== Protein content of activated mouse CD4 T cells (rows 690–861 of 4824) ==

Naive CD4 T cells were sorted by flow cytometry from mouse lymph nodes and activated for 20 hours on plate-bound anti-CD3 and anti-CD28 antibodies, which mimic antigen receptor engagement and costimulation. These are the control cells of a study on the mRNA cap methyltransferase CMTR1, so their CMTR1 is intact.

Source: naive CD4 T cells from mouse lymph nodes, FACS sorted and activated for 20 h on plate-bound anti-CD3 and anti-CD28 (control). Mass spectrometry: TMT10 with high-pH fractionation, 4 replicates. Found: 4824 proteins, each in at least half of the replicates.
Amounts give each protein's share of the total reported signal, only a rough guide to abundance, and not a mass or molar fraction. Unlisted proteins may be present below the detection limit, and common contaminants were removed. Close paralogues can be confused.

{"Gene": "Acot7", "Name": "Cytosolic acyl coenzyme A thioester hydrolase", "Amount (ppm)": 370}
{"Gene": "Pgm2", "Name": "Phosphopentomutase", "Amount (ppm)": 370}
{"Gene": "Rps19", "Name": "Small ribosomal subunit protein eS19", "Amount (ppm)": 370}
{"Gene": "Mtap", "Name": "S-methyl-5'-thioadenosine phosphorylase", "Amount (ppm)": 370}
{"Gene": "Inpp5d", "Name": "Phosphatidylinositol 3,4,5-trisphosphate 5-phosphatase 1", "Amount (ppm)": 370}
{"Gene": "Rpf2", "Name": "Ribosome production factor 2 homolog", "Amount (ppm)": 360}
{"Gene": "Ptpn2", "Name": "Tyrosine-protein phosphatase non-receptor type 2", "Amount (ppm)": 360}
{"Gene": "Arfgef1", "Name": "Brefeldin A-inhibited guanine nucleotide-exchange protein 1", "Amount (ppm)": 360}
{"Gene": "Atxn2l", "Name": "Ataxin-2-like protein", "Amount (ppm)": 360}
{"Gene": "Ckb", "Name": "Creatine kinase B-type", "Amount (ppm)": 360}
{"Gene": "Trrap", "Name": "Transformation/transcription domain-associated protein", "Amount (ppm)": 360}
{"Gene": "Helb", "Name": "DNA helicase B", "Amount (ppm)": 360}
{"Gene": "Dlst", "Name": "Dihydrolipoyllysine-residue succinyltransferase component of 2-oxoglutarate dehydrogenase complex, mitochondrial", "Amount (ppm)": 360}
{"Gene": "Oat", "Name": "Ornithine aminotransferase, mitochondrial", "Amount (ppm)": 360}
{"Gene": "Sec11a", "Name": "Signal peptidase complex catalytic subunit SEC11A", "Amount (ppm)": 360}
{"Gene": "Itsn2", "Name": "Intersectin-2", "Amount (ppm)": 360}
{"Gene": "Impdh2", "Name": "Inosine-5'-monophosphate dehydrogenase 2", "Amount (ppm)": 360}
{"Gene": "Dcaf13", "Name": "DDB1- and CUL4-associated factor 13", "Amount (ppm)": 360}
{"Gene": "Canx", "Name": "Calnexin", "Amount (ppm)": 360}
{"Gene": "Pcnt", "Name": "Pericentrin", "Amount (ppm)": 360}
{"Gene": "Plaa", "Name": "Phospholipase A-2-activating protein", "Amount (ppm)": 360}
{"Gene": "Gatad2b", "Name": "Transcriptional repressor p66-beta", "Amount (ppm)": 360}
{"Gene": "Dhx33", "Name": "ATP-dependent RNA helicase DHX33", "Amount (ppm)": 360}
{"Gene": "Ddx10", "Name": "Probable ATP-dependent RNA helicase DDX10", "Amount (ppm)": 360}
{"Gene": "Drg2", "Name": "Developmentally-regulated GTP-binding protein 2", "Amount (ppm)": 360}
{"Gene": "Usp4", "Name": "Ubiquitin carboxyl-terminal hydrolase 4", "Amount (ppm)": 360}
{"Gene": "Naa35", "Name": "N-alpha-acetyltransferase 35, NatC auxiliary subunit", "Amount (ppm)": 360}
{"Gene": "Psmb5", "Name": "Proteasome subunit beta type-5", "Amount (ppm)": 360}
{"Gene": "Sacm1l", "Name": "Phosphatidylinositol-3-phosphatase SAC1", "Amount (ppm)": 360}
{"Gene": "Golga5", "Name": "Golgin subfamily A member 5", "Amount (ppm)": 360}
{"Gene": "Dnajc11", "Name": "DnaJ homolog subfamily C member 11", "Amount (ppm)": 360}
{"Gene": "Uso1", "Name": "General vesicular transport factor p115", "Amount (ppm)": 360}
{"Gene": "Ppp1cb", "Name": "Serine/threonine-protein phosphatase PP1-beta catalytic subunit", "Amount (ppm)": 360}
{"Gene": "Utp4", "Name": "U3 small nucleolar RNA-associated protein 4 homolog", "Amount (ppm)": 350}
{"Gene": "Gigyf1", "Name": "GRB10-interacting GYF protein 1", "Amount (ppm)": 350}
{"Gene": "Utp14a", "Name": "U3 small nucleolar RNA-associated protein 14 homolog A", "Amount (ppm)": 350}
{"Gene": "Cast", "Name": "Calpastatin", "Amount (ppm)": 350}
{"Gene": "Top1", "Name": "DNA topoisomerase 1", "Amount (ppm)": 350}
{"Gene": "Psma1", "Name": "Proteasome subunit alpha type-1", "Amount (ppm)": 350}
{"Gene": "Arpc2", "Name": "Actin-related protein 2/3 complex subunit 2", "Amount (ppm)": 350}
{"Gene": "Ppp2r1b", "Name": "Serine/threonine-protein phosphatase 2A 65 kDa regulatory subunit A beta isoform", "Amount (ppm)": 350}
{"Gene": "Pfkl", "Name": "ATP-dependent 6-phosphofructokinase, liver type", "Amount (ppm)": 350}
{"Gene": "Cox4i1", "Name": "Cytochrome c oxidase subunit 4 isoform 1, mitochondrial", "Amount (ppm)": 350}
{"Gene": "Myg1", "Name": "MYG1 exonuclease", "Amount (ppm)": 350}
{"Gene": "Rock2", "Name": "Rho-associated protein kinase 2", "Amount (ppm)": 350}
{"Gene": "Eif3k", "Name": "Eukaryotic translation initiation factor 3 subunit K", "Amount (ppm)": 350}
{"Gene": "Rad50", "Name": "DNA repair protein RAD50", "Amount (ppm)": 350}
{"Gene": "Macroh2a1", "Name": "Core histone macro-H2A.1", "Amount (ppm)": 350}
{"Gene": "Tcof1", "Name": "Treacle protein", "Amount (ppm)": 350}
{"Gene": "Cul3", "Name": "Cullin-3", "Amount (ppm)": 350}
{"Gene": "Lrrc59", "Name": "Leucine-rich repeat-containing protein 59", "Amount (ppm)": 350}
{"Gene": "Pcna", "Name": "Proliferating cell nuclear antigen", "Amount (ppm)": 350}
{"Gene": "Hmgcs1", "Name": "Hydroxymethylglutaryl-CoA synthase, cytoplasmic", "Amount (ppm)": 350}
{"Gene": "Pnkp", "Name": "Bifunctional polynucleotide phosphatase/kinase", "Amount (ppm)": 350}
{"Gene": "Ccdc124", "Name": "Coiled-coil domain-containing protein 124", "Amount (ppm)": 350}
{"Gene": "Hadha", "Name": "Trifunctional enzyme subunit alpha, mitochondrial", "Amount (ppm)": 350}
{"Gene": "Ybx1", "Name": "Y-box-binding protein 1", "Amount (ppm)": 350}
{"Gene": "Psma7", "Name": "Proteasome subunit alpha type-7", "Amount (ppm)": 350}
{"Gene": "Rps6", "Name": "Small ribosomal subunit protein eS6", "Amount (ppm)": 350}
{"Gene": "Abcf2", "Name": "ATP-binding cassette sub-family F member 2", "Amount (ppm)": 340}
{"Gene": "Tm9sf2", "Name": "Transmembrane 9 superfamily member 2", "Amount (ppm)": 340}
{"Gene": "Gatad2a", "Name": "Transcriptional repressor p66 alpha", "Amount (ppm)": 340}
{"Gene": "Echs1", "Name": "Enoyl-CoA hydratase, mitochondrial", "Amount (ppm)": 340}
{"Gene": "Lsp1", "Name": "Lymphocyte-specific protein 1", "Amount (ppm)": 340}
{"Gene": "Polr1a", "Name": "DNA-directed RNA polymerase I subunit RPA1", "Amount (ppm)": 340}
{"Gene": "Cstf1", "Name": "Cleavage stimulation factor subunit 1", "Amount (ppm)": 340}
{"Gene": "Wdr74", "Name": "WD repeat-containing protein 74", "Amount (ppm)": 340}
{"Gene": "Mycbp2", "Name": "E3 ubiquitin-protein ligase MYCBP2", "Amount (ppm)": 340}
{"Gene": "Kpna2", "Name": "Importin subunit alpha-1", "Amount (ppm)": 340}
{"Gene": "Washc5", "Name": "WASH complex subunit 5", "Amount (ppm)": 340}
{"Gene": "Sash3", "Name": "SAM and SH3 domain-containing protein 3", "Amount (ppm)": 340}
{"Gene": "Afg3l2", "Name": "Mitochondrial inner membrane m-AAA protease component AFG3L2", "Amount (ppm)": 340}
{"Gene": "Chd1", "Name": "Chromodomain-helicase-DNA-binding protein 1", "Amount (ppm)": 340}
{"Gene": "U2af1", "Name": "Splicing factor U2AF 35 kDa subunit", "Amount (ppm)": 340}
{"Gene": "Cdc40", "Name": "Pre-mRNA-processing factor 17", "Amount (ppm)": 340}
{"Gene": "Stt3a", "Name": "Dolichyl-diphosphooligosaccharide--protein glycosyltransferase subunit STT3A", "Amount (ppm)": 340}
{"Gene": "Dido1", "Name": "Death-inducer obliterator 1", "Amount (ppm)": 340}
{"Gene": "Itpr3", "Name": "Inositol 1,4,5-trisphosphate-gated calcium channel ITPR3", "Amount (ppm)": 340}
{"Gene": "Mndal", "Name": "Myeloid cell nuclear differentiation antigen-like protein", "Amount (ppm)": 340}
{"Gene": "Clasp2", "Name": "CLIP-associating protein 2", "Amount (ppm)": 340}
{"Gene": "Sp110", "Name": "Sp110 nuclear body protein", "Amount (ppm)": 340}
{"Gene": "Psmc3", "Name": "26S proteasome regulatory subunit 6A", "Amount (ppm)": 340}
{"Gene": "Cdk11b", "Name": "Cyclin-dependent kinase 11B", "Amount (ppm)": 340}
{"Gene": "Rif1", "Name": "Telomere-associated protein RIF1", "Amount (ppm)": 340}
{"Gene": "Arhgap30", "Name": "Rho GTPase-activating protein 30", "Amount (ppm)": 340}
{"Gene": "Rpl7a", "Name": "Large ribosomal subunit protein eL8", "Amount (ppm)": 340}
{"Gene": "Rrp9", "Name": "U3 small nucleolar RNA-interacting protein 2", "Amount (ppm)": 340}
{"Gene": "Mocs3", "Name": "Adenylyltransferase and sulfurtransferase MOCS3", "Amount (ppm)": 340}
{"Gene": "Ric8a", "Name": "Chaperone Ric-8A", "Amount (ppm)": 340}
{"Gene": "Spen", "Name": "Msx2-interacting protein", "Amount (ppm)": 340}
{"Gene": "Myl6", "Name": "Myosin light polypeptide 6", "Amount (ppm)": 340}
{"Gene": "Fmr1", "Name": "Fragile X messenger ribonucleoprotein 1", "Amount (ppm)": 340}
{"Gene": "Prmt1", "Name": "Protein arginine N-methyltransferase 1", "Amount (ppm)": 340}
{"Gene": "Vcpip1", "Name": "Deubiquitinating protein VCPIP1", "Amount (ppm)": 340}
{"Gene": "Rtf1", "Name": "RNA polymerase-associated protein RTF1 homolog", "Amount (ppm)": 340}
{"Gene": "Znf593", "Name": "Zinc finger protein 593", "Amount (ppm)": 330}
{"Gene": "Capg", "Name": "Macrophage-capping protein", "Amount (ppm)": 330}
{"Gene": "Arid1a", "Name": "AT-rich interactive domain-containing protein 1A", "Amount (ppm)": 330}
{"Gene": "U2surp", "Name": "U2 snRNP-associated SURP motif-containing protein", "Amount (ppm)": 330}
{"Gene": "Ddx18", "Name": "ATP-dependent RNA helicase DDX18", "Amount (ppm)": 330}
{"Gene": "Akap13", "Name": "A-kinase anchor protein 13", "Amount (ppm)": 330}
{"Gene": "Ctps1", "Name": "CTP synthase 1", "Amount (ppm)": 330}
{"Gene": "Tapbp", "Name": "Tapasin", "Amount (ppm)": 330}
{"Gene": "Ddx41", "Name": "Probable ATP-dependent RNA helicase DDX41", "Amount (ppm)": 330}
{"Gene": "Ptpn11", "Name": "Tyrosine-protein phosphatase non-receptor type 11", "Amount (ppm)": 330}
{"Gene": "Rangap1", "Name": "Ran GTPase-activating protein 1", "Amount (ppm)": 330}
{"Gene": "Actr1a", "Name": "Alpha-centractin", "Amount (ppm)": 330}
{"Gene": "Gstp1/Gstp2", "Name": "Glutathione S-transferase P 1", "Amount (ppm)": 330}
{"Gene": "Esyt2", "Name": "Extended synaptotagmin-2", "Amount (ppm)": 330}
{"Gene": "Rpl18a", "Name": "Large ribosomal subunit protein eL20", "Amount (ppm)": 330}
{"Gene": "Nfkb2", "Name": "Nuclear factor NF-kappa-B p100 subunit", "Amount (ppm)": 330}
{"Gene": "Mre11", "Name": "Double-strand break repair protein MRE11", "Amount (ppm)": 330}
{"Gene": "Eea1", "Name": "Early endosome antigen 1", "Amount (ppm)": 330}
{"Gene": "Cops4", "Name": "COP9 signalosome complex subunit 4", "Amount (ppm)": 330}
{"Gene": "Ampd2", "Name": "AMP deaminase 2", "Amount (ppm)": 330}
{"Gene": "Unc13d", "Name": "Protein unc-13 homolog D", "Amount (ppm)": 330}
{"Gene": "Atp6v1a", "Name": "V-type proton ATPase catalytic subunit A", "Amount (ppm)": 320}
{"Gene": "Clip1", "Name": "CAP-Gly domain-containing linker protein 1", "Amount (ppm)": 320}
{"Gene": "Ebna1bp2", "Name": "Probable rRNA-processing protein EBP2", "Amount (ppm)": 320}
{"Gene": "Gtf2i", "Name": "General transcription factor II-I", "Amount (ppm)": 320}
{"Gene": "Rbm12", "Name": "RNA-binding protein 12", "Amount (ppm)": 320}
{"Gene": "Raver1", "Name": "Ribonucleoprotein PTB-binding 1", "Amount (ppm)": 320}
{"Gene": "Psat1", "Name": "Phosphoserine aminotransferase", "Amount (ppm)": 320}
{"Gene": "Capza2", "Name": "F-actin-capping protein subunit alpha-2", "Amount (ppm)": 320}
{"Gene": "Anp32b", "Name": "Acidic leucine-rich nuclear phosphoprotein 32 family member B", "Amount (ppm)": 320}
{"Gene": "Serbp1", "Name": "SERPINE1 mRNA-binding protein 1", "Amount (ppm)": 320}
{"Gene": "Usp19", "Name": "Ubiquitin carboxyl-terminal hydrolase 19", "Amount (ppm)": 320}
{"Gene": "Mtr", "Name": "Methionine synthase", "Amount (ppm)": 320}
{"Gene": "Ap1g1", "Name": "AP-1 complex subunit gamma-1", "Amount (ppm)": 320}
{"Gene": "Psme1", "Name": "Proteasome activator complex subunit 1", "Amount (ppm)": 320}
{"Gene": "Timm50", "Name": "Mitochondrial import inner membrane translocase subunit TIM50", "Amount (ppm)": 320}
{"Gene": "Txnl1", "Name": "Thioredoxin-like protein 1", "Amount (ppm)": 320}
{"Gene": "Urb1", "Name": "Nucleolar pre-ribosomal-associated protein 1", "Amount (ppm)": 320}
{"Gene": "Htt", "Name": "Huntingtin", "Amount (ppm)": 320}
{"Gene": "Pgk1", "Name": "Phosphoglycerate kinase 1", "Amount (ppm)": 320}
{"Gene": "Sec31a", "Name": "Protein transport protein Sec31A", "Amount (ppm)": 320}
{"Gene": "Safb2", "Name": "Scaffold attachment factor B2", "Amount (ppm)": 320}
{"Gene": "Stat5a", "Name": "Signal transducer and activator of transcription 5A", "Amount (ppm)": 320}
{"Gene": "Pepd", "Name": "Xaa-Pro dipeptidase", "Amount (ppm)": 320}
{"Gene": "Lsg1", "Name": "Large subunit GTPase 1 homolog", "Amount (ppm)": 320}
{"Gene": "Rps7", "Name": "Small ribosomal subunit protein eS7", "Amount (ppm)": 320}
{"Gene": "Oxsr1", "Name": "Serine/threonine-protein kinase OSR1", "Amount (ppm)": 320}
{"Gene": "Ncoa5", "Name": "Nuclear receptor coactivator 5", "Amount (ppm)": 320}
{"Gene": "Gak", "Name": "Cyclin-G-associated kinase", "Amount (ppm)": 320}
{"Gene": "Xpo4", "Name": "Exportin-4", "Amount (ppm)": 310}
{"Gene": "Fbl", "Name": "rRNA 2'-O-methyltransferase fibrillarin", "Amount (ppm)": 310}
{"Gene": "Ube4b", "Name": "Ubiquitin conjugation factor E4 B", "Amount (ppm)": 310}
{"Gene": "Pspc1", "Name": "Paraspeckle component 1", "Amount (ppm)": 310}
{"Gene": "Chd1l", "Name": "Chromodomain-helicase-DNA-binding protein 1-like", "Amount (ppm)": 310}
{"Gene": "Bod1l", "Name": "Biorientation of chromosomes in cell division protein 1-like 1", "Amount (ppm)": 310}
{"Gene": "Sbf1", "Name": "Myotubularin-related protein 5", "Amount (ppm)": 310}
{"Gene": "Nop14", "Name": "Nucleolar protein 14", "Amount (ppm)": 310}
{"Gene": "Ikbkb", "Name": "Inhibitor of nuclear factor kappa-B kinase subunit beta", "Amount (ppm)": 310}
{"Gene": "Exoc4", "Name": "Exocyst complex component 4", "Amount (ppm)": 310}
{"Gene": "Ercc4", "Name": "DNA repair endonuclease XPF", "Amount (ppm)": 310}
{"Gene": "Arpc4", "Name": "Actin-related protein 2/3 complex subunit 4", "Amount (ppm)": 310}
{"Gene": "Pdia4", "Name": "Protein disulfide-isomerase A4", "Amount (ppm)": 310}
{"Gene": "Tars1", "Name": "Threonine--tRNA ligase 1, cytoplasmic", "Amount (ppm)": 310}
{"Gene": "Ccar2", "Name": "Cell cycle and apoptosis regulator protein 2", "Amount (ppm)": 310}
{"Gene": "Myo1c", "Name": "Unconventional myosin-Ic", "Amount (ppm)": 310}
{"Gene": "Akap8", "Name": "A-kinase anchor protein 8", "Amount (ppm)": 310}
{"Gene": "Vav1", "Name": "Proto-oncogene vav", "Amount (ppm)": 310}
{"Gene": "Ilk", "Name": "Scaffold protein ILK", "Amount (ppm)": 310}
{"Gene": "Pstpip1", "Name": "Proline-serine-threonine phosphatase-interacting protein 1", "Amount (ppm)": 310}
{"Gene": "Cbr1", "Name": "Carbonyl reductase [NADPH] 1", "Amount (ppm)": 310}
{"Gene": "Pdhb", "Name": "Pyruvate dehydrogenase E1 component subunit beta, mitochondrial", "Amount (ppm)": 310}
{"Gene": "Eif2s3x", "Name": "Eukaryotic translation initiation factor 2 subunit 3, X-linked", "Amount (ppm)": 310}
{"Gene": "Lcp2", "Name": "Lymphocyte cytosolic protein 2", "Amount (ppm)": 310}
{"Gene": "Pdia6", "Name": "Protein disulfide-isomerase A6", "Amount (ppm)": 310}
{"Gene": "Sars1", "Name": "Serine--tRNA ligase, cytoplasmic", "Amount (ppm)": 310}
{"Gene": "Smg1", "Name": "Serine/threonine-protein kinase SMG1", "Amount (ppm)": 310}
{"Gene": "Senp3", "Name": "Sentrin-specific protease 3", "Amount (ppm)": 310}